## Dock1, Dedicator of cytokinesis protein 1, Mus musculus

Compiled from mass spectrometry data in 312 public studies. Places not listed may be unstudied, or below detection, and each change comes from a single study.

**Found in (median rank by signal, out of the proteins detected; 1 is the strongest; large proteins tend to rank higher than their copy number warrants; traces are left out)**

- embryo head  rank 320 of 7400 (1 study)
- cortical astrocytes  rank 400 of 6500 (1 study)
- glomeruli  rank 690 of 9700 (1 study)
- forebrain  rank 620 of 7600 (1 study)
- B16-F10 cells  rank 670 of 7400 (1 study)
- N9 microglia  rank 760 of 6300 (1 study)
- spinal cord neural stem cells  rank 720 of 5400 (1 study)
- liver sinusoidal endothelial cells  rank 980 of 6500 (1 study)
- glomerular endothelial cells  rank 800 of 4000 (1 study)
- kidney glomerulus  rank 1200 of 8800 (1 study)
- liver endothelial cells  rank 880 of 4100 (1 study)
- podocytes  rank 1000 of 5500 (2 studies, 790 to 1300)
- mini-oocytes  rank 1100 of 6000 (1 study)
- thalamus  rank 1400 of 8800 (1 study)
- mesangial cells  rank 1100 of 3500 (1 study)
- alveolar type 2 cells  rank 1100 of 3700 (1 study)
- gastric epithelial cells  rank 1200 of 4400 (1 study)
- spinal cord stem cell cultures  rank 1300 of 4900 (1 study)
- dorsal root ganglion  rank 1600 of 7600 (2 studies, 680 to 2600)
- bEnd.3 cells  rank 1400 of 5300 (2 studies, 1100 to 1700)
- anterior presomitic mesoderm  rank 1700 of 7500 (1 study)
- colon epithelial cells  rank 1500 of 5800 (4 studies, 590 to 2500)
- cornea  rank 670 of 1100 (1 study)
- skin fibroblasts  rank 1500 of 5400 (1 study)
- distal colon  rank 1600 of 6000 (1 study)
- proximal colon  rank 1600 of 5900 (1 study)
- somites  rank 1900 of 7500 (1 study)
- ileum  rank 1700 of 6100 (1 study)
- astrocytes  rank 1900 of 6800 (2 studies, 1700 to 2100)
- Hepa 1-6 cells  rank 2000 of 7800 (1 study)
- posterior presomitic mesoderm  rank 2000 of 7400 (1 study)
- intestinal crypts  rank 1400 of 3800 (2 studies, 1000 to 1800)
- muscle stem cells  rank 2000 of 6900 (1 study)
- glomerulus  rank 1700 of 5100 (4 studies, 820 to 3800)
- aorta  rank 1600 of 4600 (2 studies, 580 to 2700)
- lung  rank 1900 of 6300 (15 studies, middle half 1500 to 2500)
- heart left ventricle  rank 1800 of 5100 (2 studies, 1500 to 2000)
- colon epithelium (Mus musculus with Citrobacter rodentium)  rank 2000 of 6300 (1 study)
- lung tumor  rank 1900 of 5500 (1 study)
- iKras PDAC cells  rank 1800 of 5100 (1 study)
- preosteoclasts  rank 1900 of 5600 (1 study)
- cancer-associated fibroblasts  rank 1900 of 5500 (1 study)
- B16 cells  rank 1900 of 5600 (1 study)
- brain endothelial cells  rank 1900 of 5500 (3 studies, 1500 to 2300)
- pancreas  rank 2100 of 7000 (3 studies, 280 to 3000)
- neural stem cells  rank 2100 of 6500 (2 studies, 1200 to 3000)
- tail tendon  rank 1300 of 2300 (1 study)
- cardiac outflow tract  rank 2100 of 6200 (1 study)
- MH22a cells  rank 2100 of 6300 (1 study)
- gonadal white adipocytes  rank 2400 of 7600 (1 study)
- alveolar macrophages  rank 1700 of 4000 (1 study)
- pericytes  rank 1900 of 5000 (1 study)
- fibroblasts  rank 2200 of 6400 (2 studies, 1200 to 3200)
- kidney  rank 2100 of 5800 (19 studies, middle half 1300 to 2600)
- embryonic fibroblasts  rank 2300 of 6700 (15 studies, middle half 2000 to 2700)
- bone marrow inflammatory monocytes  rank 2300 of 6700 (1 study)
- NSC-34 cells  rank 2200 of 6300 (1 study)
- spermatogonia  rank 2400 of 7300 (1 study)
- lung fibroblasts  rank 2400 of 7100 (1 study)
- Hoxb8-derived macrophages  rank 1900 of 4300 (1 study)
- NIH-3T3 cells  rank 2200 of 5700 (5 studies, 1800 to 3400)
- intestinal epithelial cells  rank 2500 of 7300 (1 study)
- epididymal white adipose tissue  rank 2200 of 5500 (4 studies, 1800 to 3200)
- cortex  rank 2400 of 6700 (1 study)
- cortical thymic epithelial cells  rank 1600 of 2900 (1 study)
- striatum  rank 2600 of 7200 (4 studies, 1500 to 3400)
- colon (Mus musculus with Citrobacter rodentium)  rank 2100 of 4700 (1 study)
- thoracic aorta  rank 2700 of 7900 (1 study)
- LLC cells  rank 2300 of 5500 (1 study)
- KPK cells  rank 1900 of 3700 (1 study)
- midbrain  rank 2200 of 5100 (1 study)
- back skin  rank 1900 of 3600 (1 study)
- colon  rank 2500 of 6100 (6 studies, 2000 to 3500)
- stomach  rank 2800 of 7700 (3 studies, 2600 to 3700)
- sciatic nerve  rank 2700 of 7000 (3 studies, 1000 to 2900)
- skeletal muscle  rank 2600 of 6500 (3 studies, 2400 to 3500)
- bone marrow-derived macrophages  rank 2500 of 6300 (6 studies, 1400 to 4000)
- intestinal organoids  rank 2300 of 5300 (2 studies, 2300 to 2400)
- ovary  rank 2700 of 6900 (2 studies, 1900 to 3500)
- cerebral cortex  rank 2700 of 6700 (4 studies, 2200 to 3600)
- granulosa cells  rank 1900 of 3200 (1 study)
- head  rank 2500 of 5800 (1 study)
- submandibular gland  rank 2100 of 3900 (1 study)
- KP-1 cells  rank 2000 of 3600 (1 study)
- adipose tissue  rank 2800 of 6500 (1 study)
- spinal cord macrophages  rank 3200 of 8400 (1 study)
- tenocytes  rank 2800 of 6200 (1 study)
- large intestine  rank 3000 of 7300 (1 study)
- sperm  rank 2300 of 4200 (1 study)
- lymph node fibroblastic reticular cells  rank 1800 of 2800 (1 study)
- neocortex  rank 2500 of 5100 (1 study)
- brain  rank 2900 of 6700 (20 studies, middle half 2100 to 4000)
- microglia  rank 2800 of 6300 (7 studies, 2000 to 3900)
- LM3 cells  rank 2800 of 5800 (1 study)
- AML12 cells  rank 2800 of 5800 (2 studies, 2500 to 3100)
- mIMCD3 cells  rank 2700 of 5400 (1 study)
- hippocampus  rank 2700 of 5600 (14 studies, middle half 2400 to 3500)
- hepatoma cells  rank 3400 of 8600 (1 study)
- prefrontal cortex  rank 3000 of 6300 (2 studies, 2100 to 3800)
- cerebellum  rank 3000 of 6700 (4 studies, 2300 to 3300)
- forepaw  rank 2200 of 3500 (1 study)
- 3T3-L1 adipocytes  rank 2000 of 3000 (1 study)
- sublingual gland  rank 2300 of 3900 (1 study)
- cortical cultures  rank 2500 of 4200 (1 study)
- spleen  rank 3300 of 7500 (9 studies, middle half 2800 to 4400)
- cortical GFP-negative cells  rank 2600 of 4700 (1 study)
- embryonic stem cells  rank 3000 of 5900 (12 studies, middle half 2400 to 3100)
- liver  rank 3100 of 6500 (27 studies, middle half 2300 to 3800)
- NCU10K cells  rank 2300 of 3600 (1 study)
- cortical cultures (Mus musculus with Human alphaherpesvirus 1)  rank 2500 of 4100 (1 study)
- pluripotent stem cells  rank 3300 of 7000 (1 study)
- C2C12 cells  rank 3000 of 6100 (2 studies, 3000 to 3100)
- small intestine  rank 3000 of 6000 (2 studies, 2900 to 3200)
- right atrium  rank 2900 of 5500 (2 studies, 2900 to 3000)
- immortalized bone marrow-derived macrophages  rank 3000 of 5700 (2 studies, 2900 to 3100)
- heart  rank 2800 of 4900 (9 studies, middle half 2400 to 3100)
- muscle  rank 2400 of 3500 (1 study)
- subcutaneous white adipose tissue  rank 3100 of 6100 (3 studies, 2600 to 3500)
- inhibitory forebrain neurons  rank 2500 of 3800 (1 study)
- reprogrammed hepatocytes  rank 2500 of 3800 (1 study)
- full-grown oocytes  rank 2700 of 4200 (1 study)
- cardiomyocytes  rank 3100 of 5800 (2 studies, 2800 to 3400)
- kidney tubules  rank 3200 of 6100 (2 studies, 3100 to 3300)
- calvarial osteoblasts  rank 2900 of 4800 (1 study)
- embryo  rank 3100 of 5400 (2 studies, 2600 to 3600)
- jejunum  rank 3100 of 5400 (3 studies, 2500 to 3700)
- diaphragm  rank 3300 of 6100 (1 study)
- left atrium  rank 3000 of 5300 (2 studies, 3000 to 3100)
- hippocampal neurons  rank 3600 of 7300 (2 studies, 2900 to 4300)
- subcutaneous adipose tissue  rank 3900 of 8700 (1 study)
- bone marrow  rank 3700 of 7600 (2 studies, 3100 to 4300)
- pancreatic epithelial cells  rank 3100 of 5400 (1 study)
- gonadal adipose tissue  rank 3400 of 6400 (1 study)
- cytotoxic T cells  rank 3500 of 6800 (2 studies, 3300 to 3700)
- brown adipose tissue  rank 2900 of 4700 (7 studies, 800 to 4300)
- cultured microglia  rank 3600 of 7000 (1 study)
- visceral adipose tissue  rank 4100 of 8700 (1 study)
- pancreatic cancer cells  rank 3700 of 7100 (1 study)
- macrophages  rank 3200 of 5500 (2 studies, 2900 to 3600)
- hypothalamus  rank 3700 of 7100 (3 studies, 3100 to 3900)
- testis  rank 3800 of 7200 (5 studies, 640 to 5500)
- peritoneal macrophages  rank 3700 of 6800 (1 study)
- right ventricle  rank 3200 of 5100 (1 study)
- intestine  rank 4000 of 7600 (3 studies, 3000 to 4000)
- lung adenocarcinoma cells  rank 3400 of 5500 (1 study)
- Paneth cells  rank 3100 of 4600 (1 study)
- left ventricle  rank 3300 of 5100 (2 studies, 3200 to 3400)
- blood myeloid cells  rank 3600 of 6000 (1 study)
- late 1-cell embryo  rank 3400 of 5200 (2 studies, 3100 to 3600)
- J774A.1 cells  rank 3600 of 5900 (1 study)
- late 2-cell embryo  rank 3400 of 5200 (2 studies, 3200 to 3600)
- RAW264.7 cells  rank 3800 of 6200 (1 study)
- small cell lung cancer cells  rank 3700 of 5700 (1 study)
- thymus  rank 4300 of 8000 (1 study)
- spermatocytes  rank 4000 of 7000 (1 study)
- gastruloids  rank 3500 of 5000 (1 study)
- BMA3.1A7 cells  rank 3600 of 5500 (1 study)
- IMG microglial cells  rank 4400 of 7700 (2 studies, 4300 to 4500)
- hepatocytes  rank 4500 of 7700 (2 studies, 3600 to 5400)
- blood progenitor cells  rank 4800 of 8300 (1 study)
- cortical neurons  rank 4500 of 6900 (1 study)
- BV-2 cells  rank 5400 of 8100 (1 study)

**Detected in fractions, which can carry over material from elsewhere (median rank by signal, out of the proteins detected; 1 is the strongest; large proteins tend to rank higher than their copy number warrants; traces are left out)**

- brain endothelial cells, extracellular vesicles  rank 3 of 4900 (1 study)
- embryonic fibroblasts, chromatin gradient fraction 2  rank 140 of 1900 (1 study)
- dermal microvascular endothelial cells, extracellular vesicles  rank 320 of 3300 (1 study)
- J774 macrophages, light membranes  rank 470 of 3100 (1 study)
- brain, membranes  rank 590 of 4300 (2 studies, 390 to 800)
- pancreas, soluble fraction  rank 760 of 4000 (1 study)
- lung, extracellular vesicles  rank 940 of 3600 (1 study)
- heart left ventricle, soluble fraction  rank 1300 of 5500 (1 study)
- cerebral cortex, synaptoneurosomes  rank 1700 of 8600 (1 study)

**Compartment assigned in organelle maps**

- cytoplasm  liver

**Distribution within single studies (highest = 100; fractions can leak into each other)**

- glomerular endothelial cells 100, mesangial cells 68, podocytes 49
- kidney 100, brain 66, liver 49
- cultured microglia 100, microglia 81, BV-2 cells 26
- lung 100, stomach 66, large intestine 55, spleen 51, down to heart 24

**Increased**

- B cells purified from lymph nodes of adult C57BL/6 mice; anti-CD40 (40 h) vs naive: quantified only in CD40 (n=3)
- mouse embryonic stem cell-derived gastruloids; 96 h vs 0 h: 1.7-fold (n=3)
- mouse embryonic stem cell-derived gastruloids; 120 h vs 0 h: 2-fold (n=3)
- mouse embryonic stem cell-derived gastruloids; 72 h vs 0 h: 1.5-fold (n=3)
- mouse kidney medullary (KM) cells; ethanol vs untreated, in wild-type cells: 3-fold (n=3)
- mouse kidney medullary (KM) cells; ethanol vs untreated, in Bbs4 knockout cells: 6.3-fold (n=3)
- liver of mice; advanced NASH (fibrotic) vs normal: 1.7-fold (n=8)
- oocyte-like cells (mini-oocytes) induced in culture from mouse embryonic stem cells vs fully grown oocytes collected from ovaries of mice; 4F mini-oocytes (day 21) vs in vivo fully grown oocytes: 6.5-fold (n=3)
- oocyte-like cells (mini-oocytes) induced in culture from mouse embryonic stem cells vs fully grown oocytes collected from ovaries of mice; 8F mini-oocytes (day 21) vs in vivo fully grown oocytes: 4.8-fold (n=3)
- mouse NIH/3T3 fibroblasts; cycloheximide vs control: 1.5-fold (n=4)
- oocytes isolated from mouse ovaries; postnatal day 5 vs day 2: 2.2-fold (n=6)
- oocytes isolated from mouse ovaries; postnatal day 10 vs day 5: 1.5-fold (n=6)
- pancreatic islets of female mice; beta-cell Vps41 knockout vs floxed control: 2.3-fold (n=3)

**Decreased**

- cultured Kras-driven mouse cancer cells (PMXS vector control line); interferon gamma vs untreated: 1.3-fold (n=3)
- in vitro activated cytotoxic T lymphocytes from mouse, maintained in IL-2; Usp30 knockout vs wild type, IL-2 maintained: 2.6-fold (n=4)
- in vitro activated cytotoxic T lymphocytes from mouse, maintained in IL-2; Usp30 knockout vs wild type, both restimulated with anti-CD3 for 4.5 h: 3.3-fold (n=4)
- in vitro activated cytotoxic T lymphocytes from mouse, maintained in IL-2; Usp30 knockout vs wild type, both restimulated with anti-CD3 for 4.5 h plus cycloheximide: 3.2-fold (n=4)
- mouse embryonic fibroblasts and early iPSC colonies during reprogramming with Yamanaka factors; CYLD-deficient vs wild-type, day 4 of reprogramming: 1.5-fold (n=3)
- immortalized mouse embryonic fibroblasts; Lonp1 siRNA knockdown (48 h) vs non-targeting siRNA: quantified only in control (n=3)
- mouse embryonic stem cells (E14TG2a) differentiated towards epiblast-like cells; 24 h of epiblast-like cell induction vs untreated: 1.7-fold (n=4)
- mouse embryonic stem cells (E14TG2a) differentiated towards epiblast-like cells; 48 h of epiblast-like cell induction vs untreated: 4.5-fold (n=4)
- mouse embryonic stem cells (E14TG2a) differentiated towards epiblast-like cells; 72 h of epiblast-like cell induction vs untreated: 2.3-fold (n=4)
- mouse E14Tg2a embryonic stem cells; serum/LIF steady state vs 2iL ground state: 1.6-fold (n=3)
- mouse E14Tg2a embryonic stem cells; epiblast-like stem cells (72 h) vs 2iL ground state: 3.1-fold (n=3)
- mouse E14Tg2a embryonic stem cells; 2iL to serum/LIF for 1 day vs 2iL: 3.2-fold (n=3)
- mouse E14Tg2a embryonic stem cells; 2iL to serum/LIF for 3 days vs 2iL: 2.8-fold (n=3)
- mouse E14Tg2a embryonic stem cells; 2iL to serum/LIF for 7 days vs 2iL: 2.4-fold (n=3)
- epiblast-like cells differentiated for 48 h from mouse J1 embryonic stem cells vs naive mouse J1 embryonic stem cells cultured in 2i/LIF; epiblast-like cells (48 h differentiation) vs naive embryonic stem cells, both wild type: 2.8-fold (n=3)
- immortalized adult-derived mouse microglial (IMG) cells; LPS (24 h) vs untreated, in wild type cells: 1.5-fold (n=3)
- mouse embryonic fibroblast (MEF) cells; osmotic stress (sucrose 450 mosm/L, 24 h) vs control medium, both mock transfected: 1.8-fold (n=5)
- oocytes isolated from mouse ovaries; postnatal day 15 vs day 10: 2-fold (n=6)
- sorted male germ cells from mouse testis; zygotene vs leptotene spermatocytes: 3.1-fold (n=3)
- tears of adult female mice; Pax6+/- mutant vs Pax6+/+ control, basal tears: 1.5-fold (n=5)

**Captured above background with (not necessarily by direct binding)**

- streptavidin pull-downs of biotinylated proteins from cortex of adult mice with astrocyte-specific AAV expression; astrocyte TurboID pull-down vs tdTomato control pull-down, both PBS-injected: 5.6-fold (n=3)
- streptavidin pull-downs of biotinylated proteins from cortex of adult mice with astrocyte-specific AAV expression; astrocyte TurboID pull-down vs tdTomato control pull-down, both LPS-injected: 7.4-fold (n=3)
- streptavidin pull-downs of biotinylated proteins from mouse im-PSC-C2 pancreatic fibroblasts; BirA*-p130Cas proximity labelling vs BirA* alone: quantified only in p130Cas bait (n=3)
- sciatic nerve axoplasm of mice, pulled down with biotinylated RNA; B2 SINE 5' fragment RNA pull-down vs biotin-only pull-down: 2.8-fold (n=3)

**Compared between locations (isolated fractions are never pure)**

- extracellular vesicles from mouse 4T1 breast cancer cells; MoVes vs small EVs: 4.9-fold lower (n=3)
- extracellular vesicles from mouse 4T1 breast cancer cells; MoVes vs large EVs: 6-fold lower (n=3)
- Mus musculus; isolated brain endothelial cells vs full brain tissue: 2.5-fold higher (n=4)
- Mus musculus; cerebellum vs frontal cortex: 1.6-fold higher (n=8)
- Mus musculus; kidney vs brain: 1.5-fold higher (n=2)
- Mus musculus nuclear extract; kidney vs liver, ZT4: 1.7-fold higher (n=3)
- Mus musculus nuclear extract; kidney vs liver, ZT7: 1.9-fold higher (n=3)
- Mus musculus nuclear extract; kidney vs liver, ZT10: 3.7-fold higher (n=3)
- Mus musculus; liver vs brain: 1.4-fold lower (n=2)
- Mus musculus nuclear extract; lung vs liver, ZT7: 2.7-fold higher (n=3)
- Mus musculus nuclear extract; lung vs liver, ZT10: 3.9-fold higher (n=3)
- Mus musculus; podocytes vs endothelial cells: 2-fold lower (n=5)
- heart tissue of mice; right atrium vs right ventricle: 1.7-fold higher (n=3)

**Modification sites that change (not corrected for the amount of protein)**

- S1635 phosphorylation (Q8BUR4): ULK1/ULK2 double knockout mouse embryonic fibroblasts; human ULK1 re-expression vs vector control, both starved in HBSS: 3.8-fold higher (n=5)
- S1681 phosphorylation (Q8BUR4): hippocampus of adult male C57BL/6N mice; pilocarpine-induced status epilepticus vs mock treatment, both 4 h after, diazepam given to both: 1.4-fold lower (n=4)
- S1743 phosphorylation (Q8BUR4): ULK1/ULK2 double knockout mouse embryonic fibroblasts; HBSS starvation (1 h) vs fed DMEM, in ULK1-re-expressing cells: 3-fold lower (n=5)
- S1743 phosphorylation (Q8BUR4): mouse embryonic stem cells (E14TG2a) differentiated towards epiblast-like cells; 30 min of epiblast-like cell induction vs untreated: 8.7-fold higher (n=4)
- S1743 phosphorylation (Q8BUR4): mouse embryonic stem cells (E14TG2a) differentiated towards epiblast-like cells; 1 h of epiblast-like cell induction vs untreated: 6.2-fold higher (n=4)
- S1858 phosphorylation (Q8BUR4): 3T3-L1 adipocytes differentiated in culture from fibroblasts; BCNU and auranofin (2 h) vs untreated, both without insulin: 25-fold lower (n=4)
- S1858 phosphorylation (Q8BUR4): mouse 3T3-L1 adipocytes differentiated in culture; dexamethasone vs untreated, both insulin-stimulated: 1.7-fold lower (n=4)
- T1767 phosphorylation (Q8BUR4): 3T3-L1 adipocytes differentiated in culture from fibroblasts; insulin stimulation vs no insulin, both untreated: 2.9-fold higher (n=4)
- T1767 phosphorylation (Q8BUR4): mouse 3T3-L1 adipocytes differentiated in culture; insulin (100 nM, 10 min) vs no insulin, in control cells: 13-fold higher (n=6)
- T1767 phosphorylation (Q8BUR4): mouse 3T3-L1 adipocytes differentiated in culture; insulin (100 nM, 10 min) vs no insulin, in dexamethasone-treated cells: quantified only in dex insulin (n=4)
- T1767 phosphorylation (Q8BUR4): mouse 3T3-L1 adipocytes differentiated in culture; insulin (100 nM, 10 min) vs no insulin, in antimycin A-treated cells: 17-fold higher (n=4)
- T1767 phosphorylation (Q8BUR4): mouse 3T3-L1 adipocytes differentiated in culture; chronic insulin vs untreated, both insulin-stimulated: 11-fold lower (n=4)
- T1767 phosphorylation (Q8BUR4): mouse 3T3-L1 adipocytes differentiated in culture; dexamethasone vs untreated, both insulin-stimulated: 2.8-fold lower (n=4)
- Y13 phosphotyrosine (Q8BUR4): mouse NMuMG mammary epithelial cells stably expressing the indicated construct; Fgfr2 lacking exon 18 vs full-length Fgfr2: 1.8-fold lower (n=3)